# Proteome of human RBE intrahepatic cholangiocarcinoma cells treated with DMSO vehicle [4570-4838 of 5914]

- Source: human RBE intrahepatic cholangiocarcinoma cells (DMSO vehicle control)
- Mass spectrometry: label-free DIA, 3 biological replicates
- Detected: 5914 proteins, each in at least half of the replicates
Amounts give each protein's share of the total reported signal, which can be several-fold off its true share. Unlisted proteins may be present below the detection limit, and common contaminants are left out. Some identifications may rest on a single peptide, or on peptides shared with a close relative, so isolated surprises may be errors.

rank	gene name	protein name	share (ppm)	detected in
4570	CDYL	Chromodomain Y-like protein	30	3/3
4571	CDC42EP1	Cdc42 effector protein 1	30	3/3
4572	TXNL4A	Thioredoxin-like protein 4A	30	3/3
4573	KNOP1	Lysine-rich nucleolar protein 1	30	3/3
4574	NAGK	N-acetyl-D-glucosamine kinase	30	3/3
4575	MESD	LRP chaperone MESD	30	2/3
4576	FNDC3B	Fibronectin type III domain-containing protein 3B	30	3/3
4577	ALKBH1	Nucleic acid dioxygenase ALKBH1	30	3/3
4578	CARNMT1	Carnosine N-methyltransferase	30	2/3
4579	PROCR	Endothelial protein C receptor	30	2/3
4580	EIF3G	Eukaryotic translation initiation factor 3 subunit G	30	3/3
4581	TDP2	Tyrosyl-DNA phosphodiesterase 2	30	3/3
4582	MRPS24	Small ribosomal subunit protein uS3m	30	3/3
4583	RAB3B	Ras-related protein Rab-3B	30	3/3
4584	ABCB7	Iron-sulfur clusters transporter ABCB7, mitochondrial	30	3/3
4585	RAB11A	Ras-related protein Rab-11A	30	3/3
4586	PITPNM1	Membrane-associated phosphatidylinositol transfer protein 1	30	3/3
4587	ZMIZ1	Zinc finger MIZ domain-containing protein 1	30	3/3
4588	IL6ST	Interleukin-6 receptor subunit beta	30	3/3
4589	GAR1	H/ACA ribonucleoprotein complex subunit 1	30	3/3
4590	ORMDL2/ORMDL1	ORM1-like protein 2	30	3/3
4591	FNTA	Protein farnesyltransferase/geranylgeranyltransferase type-1 subunit alpha	30	3/3
4592	ABHD10	Palmitoyl-protein thioesterase ABHD10, mitochondrial	30	3/3
4593	TXN2	Thioredoxin, mitochondrial	30	3/3
4594	POMT2	Protein O-mannosyl-transferase 2	30	3/3
4595	MOSPD2	Motile sperm domain-containing protein 2	30	3/3
4596	MICAL3	[F-actin]-monooxygenase MICAL3	30	3/3
4597	GLMP	Glycosylated lysosomal membrane protein	30	3/3
4598	MED13L	Mediator of RNA polymerase II transcription subunit 13-like	30	3/3
4599	ECT2	Protein ECT2	30	3/3
4600	CAMK2D	Calcium/calmodulin-dependent protein kinase type II subunit delta	30	3/3
4601	PDLIM4	PDZ and LIM domain protein 4	30	3/3
4602	AAMP	Angio-associated migratory cell protein	30	3/3
4603	POGLUT2	Protein O-glucosyltransferase 2	30	3/3
4604	NSMCE1	Non-structural maintenance of chromosomes element 1 homolog	30	2/3
4605	SMARCB1	SWI/SNF-related matrix-associated actin-dependent regulator of chromatin subfamily B member 1	30	3/3
4606	NCOA5	Nuclear receptor coactivator 5	30	3/3
4607	TANGO6	Transport and Golgi organization protein 6 homolog	30	3/3
4608	CCNT1	Cyclin-T1	30	3/3
4609	APOL6	Apolipoprotein L6	30	3/3
4610	HSD17B11	Estradiol 17-beta-dehydrogenase 11	30	3/3
4611	PNISR	Arginine/serine-rich protein PNISR	30	3/3
4612	RABEP1	Rab GTPase-binding effector protein 1	30	3/3
4613	FAM111B	Serine protease FAM111B	30	3/3
4614	ZFPL1	Zinc finger protein-like 1	30	3/3
4615	LONP2	Lon protease homolog 2, peroxisomal	30	3/3
4616	RIOK3	Serine/threonine-protein kinase RIO3	30	3/3
4617	HERC2	E3 ubiquitin-protein ligase HERC2	30	3/3
4618	SEPTIN6	Septin-6	30	3/3
4619	KIFBP	KIF-binding protein	30	3/3
4620	SCRN3	Secernin-3	30	3/3
4621	GPAT3	Glycerol-3-phosphate acyltransferase 3	30	2/3
4622	MAP3K1	Mitogen-activated protein kinase kinase kinase 1	30	3/3
4623	UBA5	Ubiquitin-like modifier-activating enzyme 5	30	3/3
4624	MRM1	rRNA methyltransferase 1, mitochondrial	30	2/3
4625	NFKBIL1	NF-kappa-B inhibitor-like protein 1	30	3/3
4626	PPP2R5A	Serine/threonine-protein phosphatase 2A 56 kDa regulatory subunit alpha isoform	29	3/3
4627	POLR2H	DNA-directed RNA polymerases I, II, and III subunit RPABC3	29	3/3
4628	TANC1	Protein TANC1	29	2/3
4629	HSPA12A	Heat shock 70 kDa protein 12A	29	3/3
4630	TAF1C	TATA box-binding protein-associated factor RNA polymerase I subunit C	29	3/3
4631	MRPL2	Large ribosomal subunit protein uL2m	29	3/3
4632	BUB1	Mitotic checkpoint serine/threonine-protein kinase BUB1	29	3/3
4633	SEC61A1	Protein transport protein Sec61 subunit alpha isoform 1	29	3/3
4634	CREBBP	CREB-binding protein	29	3/3
4635	PPCS	Phosphopantothenate--cysteine ligase	29	3/3
4636	YIPF3	Protein YIPF3	29	3/3
4637	FKBP7	Peptidyl-prolyl cis-trans isomerase FKBP7	29	3/3
4638	FUT8	Alpha-(1,6)-fucosyltransferase	29	3/3
4639	GGACT	Gamma-glutamylaminecyclotransferase	29	3/3
4640	CTSA	Lysosomal protective protein	29	3/3
4641	ERCC8	DNA excision repair protein ERCC-8	29	3/3
4642	NPRL3	GATOR1 complex protein NPRL3	29	3/3
4643	MAD2L1	Mitotic spindle assembly checkpoint protein MAD2A	29	3/3
4644	GOLGA3	Golgin subfamily A member 3	29	3/3
4645	GRB7	Growth factor receptor-bound protein 7	29	3/3
4646	ORC3	Origin recognition complex subunit 3	29	3/3
4647	SEL1L	Protein sel-1 homolog 1	29	3/3
4648	DHRS3	Short-chain dehydrogenase/reductase 3	29	3/3
4649	HMMR	Hyaluronan mediated motility receptor	29	3/3
4650	LSM6	U6 snRNA-associated Sm-like protein LSm6	29	3/3
4651	STK38	Serine/threonine-protein kinase 38	29	3/3
4652	BRWD1	Bromodomain and WD repeat-containing protein 1	29	3/3
4653	NDUFA1	NADH dehydrogenase [ubiquinone] 1 alpha subcomplex subunit 1	29	3/3
4654	RNF214	RING finger protein 214	29	3/3
4655	SIRT5	NAD-dependent protein deacylase sirtuin-5, mitochondrial	29	3/3
4656	ZMYM4	Zinc finger MYM-type protein 4	29	3/3
4657	SETX	Probable helicase senataxin	29	3/3
4658	GGNBP2	Gametogenetin-binding protein 2	29	3/3
4659	SLC1A4	Neutral amino acid transporter A	29	3/3
4660	CHCHD4	Mitochondrial intermembrane space import and assembly protein 40	29	3/3
4661	GORASP2	Golgi reassembly-stacking protein 2	29	3/3
4662	PMEPA1	Protein TMEPAI	29	3/3
4663	RICTOR	Rapamycin-insensitive companion of mTOR	29	3/3
4664	PPIL2	RING-type E3 ubiquitin-protein ligase PPIL2	29	3/3
4665	TRAPPC8	Trafficking protein particle complex subunit 8	29	3/3
4666	TMEM214	Transmembrane protein 214	29	3/3
4667	LDHB	L-lactate dehydrogenase B chain	29	3/3
4668	RRP36	Ribosomal RNA processing protein 36 homolog	29	3/3
4669	STAT5B	Signal transducer and activator of transcription 5B	29	3/3
4670	CHM	Rab proteins geranylgeranyltransferase component A 1	29	3/3
4671	ALS2	Alsin	29	3/3
4672	TANC2	Protein TANC2	29	3/3
4673	VIRMA	Protein virilizer homolog	29	3/3
4674	MKKS	Alternative protein MKKS	29	3/3
4675	GINS1	DNA replication complex GINS protein PSF1	29	3/3
4676	SIPA1L3	Signal-induced proliferation-associated 1-like protein 3	29	3/3
4677	SKA3	Spindle and kinetochore-associated protein 3	29	3/3
4678	NT5DC1	5'-nucleotidase domain-containing protein 1	29	3/3
4679	TAP1	Antigen peptide transporter 1	29	3/3
4680	MED27	Mediator of RNA polymerase II transcription subunit 27	29	3/3
4681	SCAP	Sterol regulatory element-binding protein cleavage-activating protein	29	3/3
4682	COMMD10	COMM domain-containing protein 10	29	3/3
4683	POLR3G	DNA-directed RNA polymerase III subunit RPC7	29	2/3
4684	CDK12	Cyclin-dependent kinase 12	29	3/3
4685	SH3BGRL	Adapter SH3BGRL	29	3/3
4686	TMEM11	Transmembrane protein 11, mitochondrial	29	3/3
4687	PHF6	PHD finger protein 6	28	3/3
4688	GSK3A	Glycogen synthase kinase-3 alpha	28	3/3
4689	ASL	Argininosuccinate lyase	28	3/3
4690	FBXL18	F-box/LRR-repeat protein 18	28	3/3
4691	EXOC3	Exocyst complex component 3	28	3/3
4692	GTF2H5	General transcription factor IIH subunit 5	28	3/3
4693	FBXO38	F-box only protein 38	28	3/3
4694	MRI1	Methylthioribose-1-phosphate isomerase	28	3/3
4695	NDFIP2	NEDD4 family-interacting protein 2	28	3/3
4696	ARMCX3	Armadillo repeat-containing X-linked protein 3	28	3/3
4697	GLE1	mRNA export factor GLE1	28	3/3
4698	CLIP2	CAP-Gly domain-containing linker protein 2	28	3/3
4699	UGCG	Ceramide glucosyltransferase	28	3/3
4700	RBBP6	E3 ubiquitin-protein ligase RBBP6	28	3/3
4701	EPCAM	Epithelial cell adhesion molecule	28	3/3
4702	SOS2	Son of sevenless homolog 2	28	2/3
4703	PTPN2	Tyrosine-protein phosphatase non-receptor type 2	28	3/3
4704	S100A6	Protein S100-A6	28	3/3
4705	TNC	Tenascin	28	3/3
4706	NFYB	Nuclear transcription factor Y subunit beta	28	3/3
4707	DENR	Density-regulated protein	28	3/3
4708	NAGA	Alpha-N-acetylgalactosaminidase	28	3/3
4709	CCDC50	Coiled-coil domain-containing protein 50	28	3/3
4710	C6orf47	Uncharacterized protein C6orf47	28	3/3
4711	SBF2	Myotubularin-related protein 13	28	3/3
4712	DHX40	Probable ATP-dependent RNA helicase DHX40	28	3/3
4713	FNBP4	Formin-binding protein 4	28	3/3
4714	SCYL2	SCY1-like protein 2	28	3/3
4715	ITCH	E3 ubiquitin-protein ligase Itchy homolog	28	3/3
4716	ARHGAP12	Rho GTPase-activating protein 12	28	3/3
4717	RGS3	Regulator of G-protein signaling 3	28	3/3
4718	MRS2	Magnesium transporter MRS2 homolog, mitochondrial	28	2/3
4719	DHTKD1	2-oxoadipate dehydrogenase complex component E1	28	3/3
4720	ZNF598	E3 ubiquitin-protein ligase ZNF598	28	3/3
4721	YARS2	Tyrosine--tRNA ligase, mitochondrial	28	3/3
4722	ARFGEF2	Brefeldin A-inhibited guanine nucleotide-exchange protein 2	28	3/3
4723	CNOT8	CCR4-NOT transcription complex subunit 8	28	3/3
4724	CEP290	Centrosomal protein of 290 kDa	28	3/3
4725	GSTM3	Glutathione S-transferase Mu 3	28	2/3
4726	CMC4	Cx9C motif-containing protein 4	28	3/3
4727	ANAPC2	Anaphase-promoting complex subunit 2	28	3/3
4728	TOE1	Target of EGR1 protein 1	28	3/3
4729	MDP1	Magnesium-dependent phosphatase 1	28	3/3
4730	FNBP1	Formin-binding protein 1	28	3/3
4731	TDRKH	Tudor and KH domain-containing protein	28	3/3
4732	CCNDBP1	Cyclin-D1-binding protein 1	28	3/3
4733	HYCC1	Hyccin	28	3/3
4734	VPS53	Vacuolar protein sorting-associated protein 53 homolog	28	3/3
4735	C11orf54	Ester hydrolase C11orf54	28	3/3
4736	ZNFX1	NFX1-type zinc finger-containing protein 1	28	3/3
4737	ANAPC10	Anaphase-promoting complex subunit 10	28	2/3
4738	RPS27	Small ribosomal subunit protein eS27	28	3/3
4739	RABGGTB	Geranylgeranyl transferase type-2 subunit beta	28	3/3
4740	CPTP	Ceramide-1-phosphate transfer protein	28	3/3
4741	DPY19L1	Protein C-mannosyl-transferase DPY19L1	28	3/3
4742	PITHD1	PITH domain-containing protein 1	28	3/3
4743	MCCC1	Methylcrotonoyl-CoA carboxylase subunit alpha, mitochondrial	28	3/3
4744	REEP6	Receptor expression-enhancing protein 6	28	3/3
4745	TXNDC15	Thioredoxin domain-containing protein 15	28	3/3
4746	LMF1	Lipase maturation factor 1	28	3/3
4747	FBXL20	F-box/LRR-repeat protein 20	28	3/3
4748	CEP131	Centrosomal protein of 131 kDa	28	3/3
4749	PPIL3	Peptidyl-prolyl cis-trans isomerase-like 3	28	3/3
4750	CCDC117	Coiled-coil domain-containing protein 117	28	3/3
4751	PIP4K2B	Phosphatidylinositol 5-phosphate 4-kinase type-2 beta	27	3/3
4752	NECTIN2	Nectin-2	27	3/3
4753	RIPOR1	Rho family-interacting cell polarization regulator 1	27	3/3
4754	AURKA	Aurora kinase A	27	3/3
4755	OSBPL11	Oxysterol-binding protein-related protein 11	27	3/3
4756	ELOA	Elongin-A	27	3/3
4757	CASP2	Caspase-2	27	3/3
4758	HEATR5B	HEAT repeat-containing protein 5B	27	3/3
4759	BCL9L	B-cell CLL/lymphoma 9-like protein	27	3/3
4760	CCNH	Cyclin-H	27	3/3
4761	TIMMDC1	Complex I assembly factor TIMMDC1, mitochondrial	27	3/3
4762	MTMR2	Phosphatidylinositol-3,5-bisphosphate 3-phosphatase MTMR2	27	3/3
4763	MON1B	Vacuolar fusion protein MON1 homolog B	27	3/3
4764	TERF2	Telomeric repeat-binding factor 2	27	3/3
4765	KATNA1	Katanin p60 ATPase-containing subunit A1	27	3/3
4766	FOXP4	Forkhead box protein P4	27	3/3
4767	SPHK2	Sphingosine kinase 2	27	3/3
4768	MAGI3	Membrane-associated guanylate kinase, WW and PDZ domain-containing protein 3	27	3/3
4769	IQSEC1	IQ motif and SEC7 domain-containing protein 1	27	3/3
4770	SMPD4	Sphingomyelin phosphodiesterase 4	27	3/3
4771	SERPINE1	Plasminogen activator inhibitor 1	27	3/3
4772	CKAP2L	Cytoskeleton-associated protein 2-like	27	3/3
4773	TRAPPC6A	Trafficking protein particle complex subunit 6A	27	2/3
4774	SELENON	Selenoprotein N	27	3/3
4775	ANKRD27	Ankyrin repeat domain-containing protein 27	27	3/3
4776	GCA	Grancalcin	27	3/3
4777	CSF1R/ROS1/MAPK4/…	Macrophage colony-stimulating factor 1 receptor	27	2/3
4778	CBX4	E3 SUMO-protein ligase CBX4	27	3/3
4779	METTL15	12S rRNA N(4)-cytidine methyltransferase METTL15	27	3/3
4780	EP300	Histone acetyltransferase p300	27	3/3
4781	SRGAP2B	SLIT-ROBO Rho GTPase-activating protein 2B	27	3/3
4782	KIF3B	Kinesin-like protein KIF3B	27	3/3
4783	XRN1	5'-3' exoribonuclease 1	27	3/3
4784	ARFGEF3	Brefeldin A-inhibited guanine nucleotide-exchange protein 3	27	3/3
4785	GALNS	N-acetylgalactosamine-6-sulfatase	27	2/3
4786	TRIM3	Tripartite motif-containing protein 3	27	3/3
4787	ZNF574	Zinc finger protein 574	27	3/3
4788	PPP1R8	Nuclear inhibitor of protein phosphatase 1	27	3/3
4789	TUSC3	Dolichyl-diphosphooligosaccharide--protein glycosyltransferase subunit TUSC3	27	2/3
4790	UNC13D	Protein unc-13 homolog D	27	3/3
4791	RRAS	Ras-related protein R-Ras	27	3/3
4792	GATAD2B	Transcriptional repressor p66-beta	27	3/3
4793	ECD	Protein ecdysoneless homolog	27	3/3
4794	ARL1	ADP-ribosylation factor-like protein 1	27	3/3
4795	DHRSX	Polyprenol dehydrogenase	27	3/3
4796	ZFP36L2	mRNA decay activator protein ZFP36L2	27	3/3
4797	ACOT4	Peroxisomal succinyl-coenzyme A thioesterase	27	3/3
4798	GNPAT	Dihydroxyacetone phosphate acyltransferase	27	3/3
4799	BDH2	Dehydrogenase/reductase SDR family member 6	27	3/3
4800	POM121	Nuclear envelope pore membrane protein POM 121	27	3/3
4801	PODXL	Podocalyxin	27	3/3
4802	GNPTG	N-acetylglucosamine-1-phosphotransferase subunit gamma	27	3/3
4803	HPS5	BLOC-2 complex member HPS5	27	3/3
4804	HSPBP1	Hsp70-binding protein 1	27	3/3
4805	METTL3	N(6)-adenosine-methyltransferase catalytic subunit METTL3	27	3/3
4806	DOCK10	Dedicator of cytokinesis protein 10	27	3/3
4807	CAMSAP3	Calmodulin-regulated spectrin-associated protein 3	27	3/3
4808	PUS7L	Pseudouridylate synthase PUS7L	27	3/3
4809	Mgu	Uroporphyrinogen-III synthase	27	3/3
4810	PTAR1	Protein prenyltransferase alpha subunit repeat-containing protein 1	27	3/3
4811	NCOA6	Nuclear receptor coactivator 6	26	3/3
4812	FAM120C	Constitutive coactivator of PPAR-gamma-like protein 2	26	3/3
4813	NDUFAF1	Complex I intermediate-associated protein 30, mitochondrial	26	3/3
4814	SMG1	Serine/threonine-protein kinase SMG1	26	3/3
4815	ANKRD28	Serine/threonine-protein phosphatase 6 regulatory ankyrin repeat subunit A	26	3/3
4816	FOSL1	Fos-related antigen 1	26	3/3
4817	ITGB3	Integrin beta-3	26	3/3
4818	TRAPPC4	Trafficking protein particle complex subunit 4	26	3/3
4819	CMTM3	CKLF-like MARVEL transmembrane domain-containing protein 3	26	3/3
4820	STAG2	Cohesin subunit SA-2	26	3/3
4821	FTO	Alpha-ketoglutarate-dependent dioxygenase FTO	26	3/3
4822	AP1S1	AP-1 complex subunit sigma-1A	26	3/3
4823	SYDE1	Rho GTPase-activating protein SYDE1	26	3/3
4824	TXLNA	Alpha-taxilin	26	3/3
4825	ABHD5	1-acylglycerol-3-phosphate O-acyltransferase ABHD5	26	3/3
4826	ADGRE5	Adhesion G protein-coupled receptor E5	26	3/3
4827	LDLR	Low-density lipoprotein receptor	26	3/3
4828	DHDDS	Dehydrodolichyl diphosphate synthase complex subunit DHDDS	26	3/3
4829	FLCN	Folliculin	26	3/3
4830	KIAA1191	Putative monooxygenase p33MONOX	26	3/3
4831	FBRS	Probable fibrosin-1	26	3/3
4832	IPO11	Importin-11	26	3/3
4833	PIK3R2	Phosphatidylinositol 3-kinase regulatory subunit beta	26	3/3
4834	GHDC	GH3 domain-containing protein	26	3/3
4835	MORC3	MORC family CW-type zinc finger protein 3	26	3/3
4836	SEC62	Translocation protein SEC62	26	3/3
4837	BCL10	B-cell lymphoma/leukemia 10	26	3/3
4838	MOCS3	Adenylyltransferase and sulfurtransferase MOCS3	26	3/3